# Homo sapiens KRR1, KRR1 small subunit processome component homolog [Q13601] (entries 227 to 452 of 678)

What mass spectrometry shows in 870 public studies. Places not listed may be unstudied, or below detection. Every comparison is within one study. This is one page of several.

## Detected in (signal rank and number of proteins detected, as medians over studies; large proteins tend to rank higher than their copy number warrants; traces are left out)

• BE(2)-C cells | rank 2000 of 5400 (2 studies, 1600 to 2300)
• MelJuSo cells | rank 1900 of 5000 (2 studies, 1500 to 2300)
• iPSC-derived astrocytes (Homo sapiens with JC polyomavirus) | rank 2300 of 7600 (1 study)
• SD-1 cells | rank 2000 of 5700 (1 study)
• HFF-1 cells (Homo sapiens with Human betaherpesvirus 5) | rank 1900 of 5100 (1 study)
• leukemic stem/progenitor cells | rank 2400 of 7800 (1 study)
• LS1034 cells | rank 2400 of 7900 (1 study)
• prostate cancer cells | rank 2300 of 7100 (3 studies, 520 to 2300)
• H460 cells | rank 1900 of 4800 (2 studies, 1800 to 1900)
• dermal fibroblasts | rank 2100 of 5800 (7 studies, 640 to 3900)
• RMG-1 cells | rank 1400 of 2500 (1 study)
• CD4+ CAR-T cells | rank 1900 of 5100 (1 study)
• AsPC-1 cells | rank 2000 of 5300 (2 studies, 1800 to 2200)
• CD8+ T cells | rank 1400 of 2600 (3 studies, 1400 to 1800)
• HPNE cells | rank 1900 of 4900 (1 study)
• breast | rank 2100 of 5900 (1 study)
• OECM-1 cells | rank 2200 of 6700 (1 study)
• brain endothelial cells | rank 2500 of 8500 (1 study)
• DLD-1 cells | rank 1800 of 4200 (8 studies, middle half 1500 to 2100)
• LNCaP cells | rank 2200 of 6100 (6 studies, 1200 to 3000)
• Huh7 xenograft tumor (Homo sapiens with Mus musculus) | rank 1800 of 4400 (1 study)
• induced neurons | rank 2400 of 7600 (3 studies, 1800 to 4600)
• colon organoids | rank 2400 of 7500 (1 study)
• bone marrow mesenchymal stem cells | rank 2300 of 7100 (1 study)
• A549 cells (Homo sapiens with Severe acute respiratory syndrome coronavirus 2) | rank 2200 of 6000 (2 studies, 1600 to 2700)
• PL-21 cells | rank 2100 of 5700 (1 study)
• NCI-H1650 cells | rank 1600 of 3300 (1 study)
• intermediate monocytes | rank 1800 of 4100 (1 study)
• MFM223 and MDA-MB-231 cells | rank 2300 of 6900 (1 study)
• U2OS cells | rank 2200 of 5900 (16 studies, middle half 1700 to 2400)
• 143B cells | rank 1900 of 4500 (1 study)
• KG-1a cells | rank 2200 of 6000 (1 study)
• COR-L24 cells | rank 2600 of 8500 (1 study)
• induced regulatory T cells | rank 1700 of 3500 (1 study)
• luminal progenitor cells | rank 2200 of 5800 (1 study)
• ML-2 cells | rank 2100 of 5800 (1 study)
• aortic endothelial cells | rank 2600 of 8600 (1 study)
• iPSC-derived cardiomyocyte differentiation culture | rank 1900 of 4400 (1 study)
• MRC-5 cells | rank 1900 of 4700 (2 studies, 1200 to 2700)
• astrocytes | rank 2100 of 5600 (1 study)
• pancreatic cancer cells | rank 2300 of 6300 (3 studies, 1400 to 4300)
• HUVEC-CS cells | rank 2200 of 5900 (1 study)
• A431 cells | rank 2200 of 6200 (4 studies, 1300 to 2700)
• spleen | rank 1600 of 3200 (1 study)
• MDA-MB-435 cells | rank 1300 of 2000 (1 study)
• C1R cells | rank 1400 of 2200 (1 study)
• kidney endothelial cells | rank 2700 of 8500 (1 study)
• skin organoid epidermis | rank 2500 of 7100 (1 study)
• blastocyst | rank 2200 of 5800 (1 study)
• metastatic pancreatic ductal adenocarcinoma tumor | rank 2400 of 7000 (1 study)
• NCH82 cells | rank 1500 of 2600 (1 study)
• BJ-5ta cells | rank 2400 of 6400 (1 study)
• HFFF-TERT fibroblasts (Homo sapiens with Human betaherpesvirus 5) | rank 2500 of 7000 (2 studies, 1900 to 3000)
• ME-1 cells | rank 2200 of 5800 (1 study)
• lung endothelial cells | rank 2700 of 8500 (1 study)
• Huh7 cells (Homo sapiens with Severe acute respiratory syndrome coronavirus 2) | rank 2300 of 5900 (2 studies, 1900 to 2600)
• VL-17A cells | rank 2300 of 6100 (1 study)
• Huh7 cells (Homo sapiens with SARS coronavirus) | rank 2400 of 6500 (1 study)
• cardiac organoids | rank 2100 of 5000 (2 studies, 2000 to 2200)
• KM12L4a cells | rank 2200 of 5600 (1 study)
• LM3 cells | rank 2200 of 5300 (1 study)
• OVCAR-8 cells | rank 2400 of 6300 (2 studies, 2200 to 2500)
• HSC-6 cells | rank 1700 of 3200 (1 study)
• A673 cells | rank 2300 of 5900 (2 studies, 2200 to 2400)
• peripheral blood leukemia cells | rank 2300 of 5600 (3 studies, 2200 to 2500)
• breast cell lines | rank 1500 of 2300 (1 study)
• EOL-1 cells | rank 2300 of 5900 (1 study)
• T47D cells | rank 2300 of 5600 (5 studies, 1700 to 2700)
• HUVEC | rank 2400 of 6500 (5 studies, 1700 to 2900)
• MKN cells | rank 1400 of 2200 (1 study)
• BT-549 cells | rank 2600 of 7000 (3 studies, 2500 to 3300)
• NB1 cells | rank 2800 of 8300 (2 studies, 1800 to 3800)
• activated CD4+ T cells | rank 1800 of 3400 (1 study)
• thymus | rank 1700 of 3100 (1 study)
• SET-2 cells | rank 2400 of 5900 (1 study)
• TT cells | rank 2800 of 8100 (1 study)
• Kasumi-1 cells | rank 2100 of 4500 (3 studies, 1200 to 2600)
• RPE1 cells | rank 2200 of 5100 (2 studies, 1900 to 2500)
• MOLT-4 cells | rank 2300 of 5600 (2 studies, 1900 to 2700)
• A431/CCKBR cells | rank 1800 of 3500 (1 study)
• patient-derived glioblastoma cells | rank 2000 of 4100 (1 study)
• Expi293F cells | rank 1800 of 3400 (1 study)
• NUGC cells | rank 1500 of 2200 (1 study)
• IMR-90 cells | rank 2700 of 7500 (1 study)
• OCI-AML5 cells | rank 2400 of 5900 (1 study)
• BEAS-2B cells | rank 2300 of 5200 (2 studies, 1600 to 2900)
• lung | rank 2900 of 8800 (3 studies, 2900 to 5500)
• AML cells | rank 2400 of 6000 (3 studies, 2000 to 2800)
• lung tumor | rank 2600 of 6600 (3 studies, 1700 to 3700)
• umbilical vein endothelial cells | rank 2400 of 5600 (4 studies, 1400 to 3800)
• HepAD38 cells | rank 2100 of 4400 (1 study)
• KG-1 cells | rank 2500 of 6000 (1 study)
• IMR-32 cells | rank 1800 of 3200 (1 study)
• glioblastoma stem cells | rank 1700 of 2900 (2 studies, 1500 to 2000)
• K029A cells | rank 2600 of 6600 (1 study)
• HEK293T cells (Homo sapiens with Severe acute respiratory syndrome coronavirus 2) | rank 2300 of 5200 (1 study)
• EA.hy926 cells | rank 2900 of 7900 (2 studies, 2600 to 3100)
• MM.1S cells | rank 2400 of 5600 (6 studies, 1900 to 3500)
• iPSC-derived midbrain progenitor cells | rank 2600 of 6700 (1 study)
• naive pluripotent stem cells | rank 2100 of 4300 (1 study)
• WPMY-1 cells | rank 1800 of 3100 (1 study)
• OCI-AML2 cells | rank 2400 of 5200 (2 studies, 2300 to 2400)
• CuFi-5 cells | rank 2000 of 3700 (1 study)
• cancer-associated fibroblasts | rank 2700 of 6700 (2 studies, 2200 to 3100)
• memory T cells | rank 2400 of 5500 (1 study)
• ARPE-19 cells | rank 2700 of 6600 (2 studies, 2000 to 3300)
• neural stem cells | rank 3000 of 8400 (2 studies, 2000 to 4100)
• Mono-Mac-6 cells | rank 2600 of 6000 (1 study)
• SK-N-BE(2) cells | rank 2700 of 6600 (2 studies, 1600 to 3800)
• MRC-5 cells (Homo sapiens with Simian adenovirus Y25 with Severe acute respiratory syndrome coronavirus 2) | rank 2600 of 5900 (1 study)
• SaOS-2 cells | rank 2400 of 5400 (2 studies, 1900 to 3000)
• cervical squamous cell carcinoma cells | rank 2700 of 6300 (1 study)
• gingival fibroblasts (Homo sapiens with Human alphaherpesvirus 1) | rank 2400 of 5200 (1 study)
• hTERT RPE-1 cells | rank 3000 of 7800 (2 studies, 1900 to 4000)
• iPSC-derived cardioids | rank 2300 of 4600 (1 study)
• iPSC-derived neuronal cells | rank 2900 of 7600 (1 study)
• NIH:OVCAR-3 cells | rank 2400 of 4900 (1 study)
• ERα-CALUX cells | rank 2300 of 4700 (1 study)
• SUP-T1 cells | rank 1700 of 2700 (2 studies, 1500 to 1900)
• Burkitt lymphoma tumor | rank 2300 of 4900 (1 study)
• tonsil | rank 2400 of 5000 (1 study)
• HCCLM3 cells | rank 2600 of 5800 (1 study)
• OCI-AML3 cells | rank 2400 of 5200 (2 studies, 2100 to 2700)
• keratinocytes | rank 2200 of 4400 (2 studies, 1900 to 2500)
• UM-UC-3 cells | rank 2400 of 5200 (1 study)
• liver endothelial cells | rank 3100 of 8400 (1 study)
• MM6 cells | rank 2600 of 5900 (1 study)
• bone marrow plasma cells | rank 2400 of 4900 (2 studies, 1500 to 3300)
• iPSC-derived macrophages | rank 3300 of 9100 (1 study)
• HEL cells | rank 2500 of 5500 (1 study)
• iPSC-derived myoblasts | rank 2600 of 5700 (1 study)
• Capan-2 cells | rank 2400 of 4900 (1 study)
• limbal epithelial stem cells | rank 2200 of 4100 (1 study)
• Huh7 cells (Homo sapiens with MERS coronavirus) | rank 2800 of 6900 (1 study)
• iPSC-derived neurons | rank 3000 of 7500 (4 studies, 1700 to 4100)
• aortic smooth muscle cells | rank 2500 of 5300 (1 study)
• peripheral blood mononuclear cells | rank 2700 of 6300 (3 studies, 2200 to 2900)
• Calu-3 cells (Homo sapiens with Severe acute respiratory syndrome coronavirus 2) | rank 3000 of 7400 (3 studies, 1500 to 3400)
• SK-OV-3 cells | rank 2400 of 4800 (3 studies, 2200 to 2500)
• Calu-3 cells | rank 3000 of 7400 (2 studies, 2900 to 3000)
• HFFF2 cells | rank 2800 of 6700 (1 study)
• kidney organoids | rank 2300 of 4200 (1 study)
• craniopharyngioma | rank 2500 of 5300 (1 study)
• ovarian tumor | rank 3200 of 8100 (2 studies, 2400 to 3900)
• IGROV1 cells | rank 2500 of 5200 (1 study)
• TEX cells | rank 2900 of 6800 (1 study)
• liver metastasis | rank 3000 of 7000 (1 study)
• brain microvascular endothelial cells | rank 2900 of 6500 (2 studies, 2500 to 3200)
• U251 cells | rank 2900 of 6600 (2 studies, 2500 to 3200)
• pancreas | rank 2600 of 5400 (2 studies)
• BeWo b30 cells | rank 2300 of 4000 (1 study)
• SK-N-SH cells (Homo sapiens with Severe acute respiratory syndrome coronavirus 2) | rank 2400 of 4600 (1 study)
• medulloblastoma | rank 3200 of 8200 (1 study)
• skin fibroblasts | rank 2300 of 4300 (4 studies, 2100 to 3000)
• Mast97 cells | rank 3300 of 8700 (1 study)
• A549 cells (Homo sapiens with Human adenovirus C serotype 5) | rank 2700 of 5600 (1 study)
• stem cell-derived cerebral organoids | rank 2700 of 5600 (1 study)
• cardiac endothelial cells | rank 3300 of 8400 (1 study)
• medulloblastoma tumor | rank 3300 of 8300 (1 study)
• CHLA-266 cells | rank 1900 of 2700 (1 study)
• neural progenitor cells | rank 3100 of 7300 (3 studies, 2600 to 3400)
• HSMM-C3 cells | rank 2300 of 4100 (1 study)
• HMy2.C1R cells | rank 3200 of 7700 (1 study)
• CD34+ bone marrow cells | rank 2300 of 4100 (1 study)
• SKM-1 cells | rank 2900 of 6000 (1 study)
• KGN cells | rank 2400 of 4200 (2 studies)
• pancreatic stellate cells | rank 2400 of 4200 (1 study)
• blood outgrowth endothelial cells | rank 3400 of 8300 (1 study)
• MCF7-TR cells | rank 2100 of 3100 (1 study)
• epidermis of skin equivalent | rank 2300 of 3700 (1 study)
• EGI-1 cells | rank 2800 of 5800 (1 study)
• HK-2 cells (Homo sapiens with Severe acute respiratory syndrome coronavirus 2) | rank 2500 of 4300 (1 study)
• SK-HEP-1 cells | rank 2300 of 3600 (1 study)
• HPB-ALL cells | rank 2100 of 3200 (1 study)
• CD3+ T cells | rank 2100 of 3100 (1 study)
• T cells | rank 2500 of 4400 (5 studies, 1100 to 2700)
• T2 cells | rank 2600 of 4700 (1 study)
• liver sinusoidal endothelial cells | rank 3100 of 6800 (1 study)
• LP-1 cells | rank 3400 of 8100 (1 study)
• A-498 cells | rank 2800 of 5300 (2 studies, 2300 to 3200)
• testis | rank 2900 of 5700 (1 study)
• ACHN cells | rank 2200 of 3400 (1 study)
• lentoid bodies | rank 3600 of 8700 (1 study)
• hepatic stellate cells | rank 3100 of 6400 (1 study)
• hESC-derived organoids | rank 3300 of 7200 (1 study)
• iPSC-derived neural cells | rank 3500 of 8300 (1 study)
• HEK293A cells | rank 2600 of 4400 (1 study)
• WaGa cells (Homo sapiens with Merkel cell polyomavirus) | rank 2500 of 4200 (1 study)
• 3D bone model | rank 2300 of 3300 (1 study)
• ovarian carcinoma | rank 2600 of 4400 (1 study)
• A549-ACE2 cells (Homo sapiens with Severe acute respiratory syndrome-related coronavirus) | rank 3000 of 5700 (1 study)
• SK-N-BE(2)-C cells | rank 2700 of 4700 (1 study)
• liver | rank 3300 of 7000 (3 studies, 2000 to 4100)
• osteoblasts | rank 3300 of 7100 (1 study)
• AC16 cells | rank 3200 of 6500 (2 studies, 2600 to 3800)
• BxPC-3 cells | rank 2300 of 3400 (2 studies)
• soleus muscle | rank 3000 of 5800 (1 study)
• P12-ICHIKAWA cells | rank 2300 of 3300 (1 study)
• pancreatic neuroendocrine neoplasm | rank 3400 of 7000 (1 study)
• cerebral organoids | rank 3200 of 6500 (6 studies, 2500 to 3500)
• choroid plexus organoids | rank 3200 of 6300 (1 study)
• AML blasts | rank 3100 of 5800 (2 studies, 2600 to 3600)
• colon | rank 3000 of 5600 (2 studies, 1600 to 4500)
• urothelial tumor cells | rank 2500 of 3700 (1 study)
• endometrium | rank 2600 of 4000 (1 study)
• KURAMOCHI cells | rank 2900 of 5100 (1 study)
• lung adenocarcinoma cells | rank 3400 of 7100 (2 studies, 860 to 6000)
• imBMEP-A cells | rank 2400 of 3500 (1 study)
• tumor | rank 3200 of 6200 (1 study)
• mesangial cells | rank 3400 of 6800 (1 study)
• DKFZ-BT40 cells | rank 3100 of 5600 (1 study)
• N/TERT keratinocytes | rank 2800 of 4700 (1 study)
• skeletal muscle | rank 2900 of 5100 (1 study)
• A549-hACE2 cells (Homo sapiens with Severe acute respiratory syndrome coronavirus 2) | rank 3400 of 6700 (1 study)
• induced hepatocytes | rank 3100 of 5900 (1 study)
• A549 cells (Homo sapiens with Influenza B virus) | rank 3000 of 5300 (1 study)
• cortical organoids | rank 2900 of 4900 (1 study)
• breast tumor | rank 2800 of 4600 (3 studies, 2600 to 3800)
• retinal pigment epithelium | rank 3500 of 7100 (1 study)
• 2-cell embryo | rank 3300 of 6100 (1 study)
• placenta barrier model | rank 3500 of 7000 (1 study)
• H9 embryonic stem cells | rank 2800 of 4600 (1 study)
• A549-hACE2 cells | rank 3400 of 6700 (1 study)
• trophoblast stem cells | rank 3000 of 5200 (2 studies, 2300 to 3700)
• HCT-15 cells | rank 3300 of 5900 (2 studies, 2500 to 4000)
• exocrine pancreas | rank 3200 of 5800 (2 studies, 2900 to 3600)